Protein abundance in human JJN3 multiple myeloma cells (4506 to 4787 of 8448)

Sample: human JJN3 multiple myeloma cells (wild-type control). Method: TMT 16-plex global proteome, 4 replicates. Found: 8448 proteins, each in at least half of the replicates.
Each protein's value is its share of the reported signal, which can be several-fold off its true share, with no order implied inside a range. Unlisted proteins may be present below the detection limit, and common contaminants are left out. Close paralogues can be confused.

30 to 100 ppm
* Putative protein-lysine deacylase ABHD14B (ABHD14B)
* Medium-chain acyl-CoA ligase ACSF2, mitochondrial (ACSF2)
* Disintegrin and metalloproteinase domain-containing protein 15 (ADAM15)
* Aryl hydrocarbon receptor (AHR)
* GDP-Man:Man(3)GlcNAc(2)-PP-Dol alpha-1,2-mannosyltransferase (ALG11)
* Alpha-ketoglutarate-dependent dioxygenase alkB homolog 3 (ALKBH3)
* Annexin A3 (ANXA3)
* Rho GTPase-activating protein 27 (ARHGAP27)
* Protein ARK2N (ARK2N)
* Armadillo repeat-containing protein 10 (ARMC10)
* Probable phospholipid-transporting ATPase IIB (ATP9B)
* Ataxin-1-like (ATXN1L)
* BAG family molecular chaperone regulator 1 (BAG1)
* Mitochondrial chaperone BCS1 (BCS1L)
* Transcription factor TFIIIB component B'' homolog (BDP1)
* BolA-like protein 2 (BOLA2)
* Lys-63-specific deubiquitinase BRCC36 (BRCC3)
* Bromodomain-containing protein 9 (BRD9)
* Bromodomain and WD repeat-containing protein 1 (BRWD1)
* UPF0235 protein C15orf40 (C15orf40)
* CDK5 and ABL1 enzyme substrate 1 (CABLES1)
* Calcium/calmodulin-dependent protein kinase type 1 (CAMK1)
* Histone-arginine methyltransferase CARM1 (CARM1)
* Carnosine N-methyltransferase (CARNMT1)
* Caspase-6 (CASP6)
* CASP8-associated protein 2 (CASP8AP2)
* Coiled-coil domain-containing protein 127 (CCDC127)
* Coiled-coil domain-containing protein 137 (CCDC137)
* Sororin (CDCA5)
* Centromere protein T (CENPT)
* Centrosomal protein of 44 kDa (CEP44)
* CASP8 and FADD-like apoptosis regulator (CFLAR)
* Mitochondrial intermembrane space import and assembly protein 40 (CHCHD4)
* Protein cholesin (CHLSN)
* Charged multivesicular body protein 5 (CHMP5)
* Carbohydrate sulfotransferase 14 (CHST14)
* Cytoskeleton-associated protein 2-like (CKAP2L)
* Cap-specific mRNA (nucleoside-2'-O-)-methyltransferase 2 (CMTR2)
* Metal transporter CNNM3 (CNNM3)
* CCR4-NOT transcription complex subunit 6-like (CNOT6L)
* COMM domain-containing protein 1 (COMMD1)
* 2-methoxy-6-polyprenyl-1,4-benzoquinol methylase, mitochondrial (COQ5)
* Coronin-1B (CORO1B)
* Probable serine carboxypeptidase CPVL (CPVL)
* Protein disulfide isomerase CRELD1 (CRELD1)
* Copper homeostasis protein cutC homolog (CUTC)
* DDB1- and CUL4-associated factor 11 (DCAF11)
* Dynactin subunit 6 (DCTN6)
* Peroxisomal 2,4-dienoyl-CoA reductase [(3E)-enoyl-CoA-producing] (DECR2)
* DnaJ homolog subfamily C member 16 (DNAJC16)
* Mitochondrial import inner membrane translocase subunit TIM14 (DNAJC19)
* Dedicator of cytokinesis protein 9 (DOCK9)
* Deoxyhypusine hydroxylase (DOHH)
* Dual specificity tyrosine-phosphorylation-regulated kinase 1A (DYRK1A)
* Transcription factor E2F3 (E2F3)
* E2F-associated phosphoprotein (EAPP)
* Receptor-binding cancer antigen expressed on SiSo cells (EBAG9)
* Eukaryotic elongation factor 2 kinase (EEF2K)
* EARP and GARP complex-interacting protein 1 (EIPR1)
* Elongin-B (ELOB)
* Elongator complex protein 3 (ELP3)
* Ectonucleoside triphosphate diphosphohydrolase 6 (ENTPD6)
* Epithelial cell adhesion molecule (EPCAM)
* DNA excision repair protein ERCC-6 (ERCC6)
* Serine/threonine-protein kinase/endoribonuclease IRE1 (ERN1)
* Separin (ESPL1)
* Protein FAM118B (FAM118B)
* Protein FAM193B (FAM193B)
* FERM, ARHGEF and pleckstrin domain-containing protein 1 (FARP1)
* F-box only protein 3 (FBXO3)
* F-BAR and double SH3 domains protein 1 (FCHSD1)
* Tyrosine-protein kinase Fer (FER)
* Formin-binding protein 1-like (FNBP1L)
* FERM domain-containing protein 6 (FRMD6)
* Plasma alpha-L-fucosidase (FUCA2)
* Polypeptide N-acetylgalactosaminyltransferase 3 (GALNT3)
* GDP-D-glucose phosphorylase 1 (GDPGP1)
* Growth hormone-inducible transmembrane protein (GHITM)
* Golgi-associated plant pathogenesis-related protein 1 (GLIPR2)
* Glutaredoxin-1 (GLRX)
* GMP reductase 2 (GMPR2)
* Golgin subfamily A member 7 (GOLGA7)
* GRAM domain-containing protein 4 (GRAMD4)
* General transcription factor IIH subunit 2-like protein (GTF2H2C/GTF2H2)
* Putative GTP-binding protein 6 (GTPBP6)
* Histone H2A.V (H2AZ2/H2AZ1)
* HAUS augmin-like complex subunit 3 (HAUS3)
* HAUS augmin-like complex subunit 4 (HAUS4)
* Host cell factor 2 (HCFC2)
* Haloacid dehalogenase-like hydrolase domain-containing protein 2 (HDHD2)
* HEAT repeat-containing protein 6 (HEATR6)
* HLA class I histocompatibility antigen, alpha chain E (HLA-E)
* 3-hydroxy-3-methylglutaryl-coenzyme A reductase (HMGCR)
* HMG domain-containing protein 4 (HMGXB4)
* 4-hydroxyphenylpyruvate dioxygenase-like protein (HPDL)
* Hydroxyacyl-thioester dehydratase type 2, mitochondrial (HTD2)
* Immunoglobulin superfamily member 8 (IGSF8)
* Phosphatidylinositide phosphatase SAC2 (INPP5F)
* Inositol polyphosphate 5-phosphatase K (INPP5K)
* IQ motif and SEC7 domain-containing protein 1 (IQSEC1)
* Interleukin-1 receptor-associated kinase 1 (IRAK1)
* Interferon regulatory factor 3 (IRF3)
* Integral membrane protein 2C (ITM2C)
* KAT8 regulatory NSL complex subunit 3 (KANSL3)
* Lysine-specific demethylase 2B (KDM2B)
* KH domain-containing, RNA-binding, signal transduction-associated protein 3 (KHDRBS3)
* Kinesin-like protein KIF3A (KIF3A)
* Krueppel-like factor 13 (KLF13)
* Leucine-rich repeat flightless-interacting protein 2 (LRRFIP2)
* U6 snRNA-associated Sm-like protein LSm8 (LSM8)
* ADP-ribose glycohydrolase MACROD1 (MACROD1)
* Membrane-associated guanylate kinase, WW and PDZ domain-containing protein 3 (MAGI3)
* Dual specificity mitogen-activated protein kinase kinase 4 (MAP2K4)
* Mitogen-activated protein kinase kinase kinase 20 (MAP3K20)
* Target of rapamycin complex 2 subunit MAPKAP1 (MAPKAP1)
* Protein MCM10 homolog (MCM10)
* Mediator of RNA polymerase II transcription subunit 15 (MED15)
* Mediator of RNA polymerase II transcription subunit 18 (MED18)
* Mediator of RNA polymerase II transcription subunit 25 (MED25)
* Mediator of RNA polymerase II transcription subunit 26 (MED26)
* Mediator of RNA polymerase II transcription subunit 29 (MED29)
* Mediator of RNA polymerase II transcription subunit 4 (MED4)
* Mediator of RNA polymerase II transcription subunit 6 (MED6)
* Menin (MEN1)
* Histidine protein methyltransferase 1 homolog (METTL18)
* Mesoderm induction early response protein 1 (MIER1)
* Mixed lineage kinase domain-like protein (MLKL)
* Protein ENL (MLLT1)
* MOB kinase activator 1B (MOB1B)
* Mitochondrial pyruvate carrier 2 (MPC2)
* rRNA methyltransferase 2, mitochondrial (MRM2)
* Large ribosomal subunit protein bL28m (MRPL28)
* Large ribosomal subunit protein uL3m (MRPL3)
* Large ribosomal subunit protein mL54 (MRPL54)
* Small ribosomal subunit protein uS12m (MRPS12)
* Male-specific lethal 1 homolog (MSL1)
* Transcription termination factor 3, mitochondrial (MTERF3)
* Metal-response element-binding transcription factor 2 (MTF2)
* Mitochondrial fission regulator 1-like (MTFR1L)
* Mitochondrial ribosome-associated GTPase 1 (MTG1)
* Protein MTSS 2 (MTSS2)
* Probable N-acetyltransferase 14 (NAT14)
* Negative regulator of P-body association (NBDY)
* Next to BRCA1 gene 1 protein (NBR1)
* Protein NDNF (NDNF)
* Cytochrome c oxidase subunit NDUFA4 (NDUFA4)
* NADH dehydrogenase [ubiquinone] 1 beta subcomplex subunit 9 (NDUFB9)
* NADH dehydrogenase [ubiquinone] 1 subunit C2 (NDUFC2/NDUFC2-KCTD14)
* Sialidase-3 (NEU3)
* NF-kappa-B inhibitor epsilon (NFKBIE)
* Nucleolar complex protein 4 homolog (NOC4L)
* Polynucleotide 5'-hydroxyl-kinase NOL9 (NOL9)
* Ribosome biogenesis protein NOP53 (NOP53)
* Neurogenic locus notch homolog protein 1 (NOTCH1)
* Nuclear receptor subfamily 2 group C member 2 (NR2C2)
* tRNA (cytosine(72)-C(5))-methyltransferase NSUN6 (NSUN6)
* 5'-nucleotidase domain-containing protein 2 (NT5DC2)
* Tudor-interacting repair regulator protein (NUDT16L1)
* Nucleoporin NUP42 (NUP42)
* OCIA domain-containing protein 1 (OCIAD1)
* tRNA N6-adenosine threonylcarbamoyltransferase (OSGEP)
* Polyadenylate-binding protein 2 (PABPN1/BCL2L2)
* PAN2-PAN3 deadenylation complex catalytic subunit PAN2 (PAN2)
* Pantothenate kinase 2, mitochondrial (PANK2)
* Beta-parvin (PARVB)
* PAS domain-containing serine/threonine-protein kinase (PASK)
* mRNA (2'-O-methyladenosine-N(6)-)-methyltransferase (PCIF1)
* PHD finger protein 12 (PHF12)
* PHD finger protein 20 (PHF20)
* Phosphorylase b kinase regulatory subunit alpha, liver isoform (PHKA2)
* Type 2 phosphatidylinositol 4,5-bisphosphate 4-phosphatase (PIP4P2)
* Phosphatidylinositol 4-phosphate 5-kinase type-1 alpha (PIP5K1A)
* E3 ubiquitin-protein ligase Praja-2 (PJA2)
* Lysosomal phospholipase A and acyltransferase (PLA2G15)
* 5'-3' exonuclease PLD3 (PLD3)
* Pleckstrin homology domain-containing family O member 2 (PLEKHO2)
* DNA polymerase delta subunit 4 (POLD4)
* DNA polymerase epsilon subunit 3 (POLE3)
* DNA-directed RNA polymerase II subunit RPB11-a (POLR2J/POLR2J3)
* Serum paraoxonase/arylesterase 2 (PON2)
* Liprin-alpha-3 (PPFIA3)
* Serine/threonine-protein phosphatase 2A 56 kDa regulatory subunit gamma isoform (PPP2R5C)
* Serine/threonine-protein phosphatase 4 regulatory subunit 3B (PPP4R3B)
* Ribose-phosphate pyrophosphokinase 2 (PRPS2)
* Proteasome subunit beta type-10 (PSMB10)
* N-acetyltaurine hydrolase (PTER)
* Tyrosine-protein phosphatase non-receptor type 12 (PTPN12)
* Receptor-type tyrosine-protein phosphatase gamma (PTPRG)
* PWWP domain-containing protein 2A (PWWP2A)
* Paxillin (PXN)
* Ras-related protein Rab-27A (RAB27A)
* Rab-like protein 3 (RABL3)
* Serine hydrolase RBBP9 (RBBP9)
* Putative ribosome-binding factor A, mitochondrial (RBFA)
* Retinoblastoma-like protein 1 (RBL1)
* RNA-binding protein 7 (RBM7)
* RNA binding motif protein, X-linked-like-1 (RBMXL1)
* Recombining binding protein suppressor of hairless (RBPJ)
* RING finger and CHY zinc finger domain-containing protein 1 (RCHY1)
* Retinol dehydrogenase 14 (RDH14)
* Protein RER1 (RER1)
* Arginine-glutamic acid dipeptide repeats protein (RERE)
* RE1-silencing transcription factor (REST)
* All-trans-retinol 13,14-reductase (RETSAT)
* Regulator of G-protein signaling 10 (RGS10)
* Guanine nucleotide exchange factor subunit RIC1 (RIC1)
* Serine/threonine-protein kinase RIO3 (RIOK3)
* RNA ligase 1 (RLIG1)
* Putative RNA polymerase II subunit B1 CTD phosphatase RPAP2 (RPAP2)
* Ribose-5-phosphate isomerase (RPIA)
* Large ribosomal subunit protein eL42 (RPL36A)
* Active regulator of SIRT1 (RPS19BP1)
* Pseudouridylate synthase RPUSD4, mitochondrial (RPUSD4)
* Ras-related protein R-Ras2 (RRAS2)
* Reticulon-3 (RTN3)
* Run domain Beclin-1-interacting and cysteine-rich domain-containing protein (RUBCN)
* RWD domain-containing protein 1 (RWDD1)
* Protein Smaug homolog 2 (SAMD4B)
* Sex comb on midleg-like protein 2 (SCML2)
* Serologically defined colon cancer antigen 8 (SDCCAG8)
* Signal peptidase complex catalytic subunit SEC11A (SEC11A)
* Selenocysteine insertion sequence-binding protein 2 (SECISBP2)
* Selenocysteine insertion sequence-binding protein 2-like (SECISBP2L)
* Paired amphipathic helix protein Sin3b (SIN3B)
* NAD-dependent protein deacylase sirtuin-5, mitochondrial (SIRT5)
* Histone RNA hairpin-binding protein (SLBP)
* Solute carrier family 12 member 4 (SLC12A4)
* Monocarboxylate transporter 4 (SLC16A3)
* Proton-coupled zinc antiporter SLC30A1 (SLC30A1)
* Zinc transporter 7 (SLC30A7)
* Ribosome biogenesis protein SLX9 homolog (SLX9)
* Smoothelin (SMTN)
* Histone-lysine N-methyltransferase SMYD3 (SMYD3)
* Small nuclear ribonucleoprotein-associated proteins B and B' (SNRPB/SNRPN)
* Vinexin (SORBS3)
* Transcription factor Sp4 (SP4)
* Serum response factor-binding protein 1 (SRFBP1)
* RNA polymerase II subunit A C-terminal domain phosphatase SSU72 (SSU72)
* Steryl-sulfatase (STS)
* Syntaxin-16 (STX16)
* SUN domain-containing ossification factor (SUCO)
* Transcription factor SPT20 homolog (SUPT20H)
* Transcription initiation protein SPT3 homolog (SUPT3H)
* Histone-lysine N-methyltransferase SUV39H1 (SUV39H1)
* Small VCP/p97-interacting protein (SVIP)
* Pre-mRNA-splicing factor SYF2 (SYF2)
* Transcription initiation factor TFIID subunit 4B (TAF4B)
* Phosphatidate cytidylyltransferase, mitochondrial (TAMM41)
* Telomeric repeat-binding factor 1 (TERF1)
* Transforming growth factor beta-1 proprotein (TGFB1)
* Transforming growth factor-beta receptor-associated protein 1 (TGFBRAP1)
* Cytotoxic granule associated RNA binding protein TIA1 (TIA1)
* Protein timeless homolog (TIMELESS)
* Mitochondrial import inner membrane translocase subunit Tim21 (TIMM21)
* Serine/threonine-protein kinase tousled-like 2 (TLK2)
* Transmembrane 9 superfamily member 2 (TM9SF2)
* Transmembrane emp24 domain-containing protein 4 (TMED4)
* Putative divalent cation/proton antiporter TMEM165 (TMEM165)
* Transmembrane protein 237 (TMEM237)
* Thioredoxin-related transmembrane protein 2 (TMX2)
* Tumor necrosis factor receptor superfamily member 11A (TNFRSF11A)
* TPR and ankyrin repeat-containing protein 1 (TRANK1)
* Trafficking protein particle complex subunit 10 (TRAPPC10)
* tRNA selenocysteine 1-associated protein 1 (TRNAU1AP)
* E3 ubiquitin-protein ligase TTC3 (TTC3)
* Tetratricopeptide repeat protein 5 (TTC5)
* Thioredoxin domain-containing protein 9 (TXNDC9)
* Ubiquitin-conjugating enzyme E2 S (UBE2S)
* Ubiquitin carboxyl-terminal hydrolase 22 (USP22)
* Vacuolar protein sorting-associated protein 52 homolog (VPS52)
* WASH complex subunit 2C (WASHC2C)
* WD repeat-containing protein 5 (WDR5)
* WD repeat domain phosphoinositide-interacting protein 1 (WIPI1)
* Zinc finger and BTB domain-containing protein 2 (ZBTB2)
* Zinc finger CCCH domain-containing protein 3 (ZC3H3)
* Zinc finger protein with KRAB and SCAN domains 8 (ZKSCAN8)
* Zinc finger MIZ domain-containing protein 2 (ZMIZ2)
* Zinc finger protein 24 (ZNF24)
* Zinc finger protein 346 (ZNF346)
* Zinc finger protein 629 (ZNF629)
* Zinc finger protein 646 (ZNF646)
* Protein zwilch homolog (ZWILCH)